**Mus musculus Ccl19 – C-C motif chemokine 19**

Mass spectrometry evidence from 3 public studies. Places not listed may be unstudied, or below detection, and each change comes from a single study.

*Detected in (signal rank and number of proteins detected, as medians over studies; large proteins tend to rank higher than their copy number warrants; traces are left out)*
- cerebrospinal fluid [no. 870 of 1800 (1 study)]
- spleen [no. 5600 of 8300 (1 study)]

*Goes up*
- 4 weeks vs 1 week of age — spleen of C57BL/6J mice — 1.8x (n=10)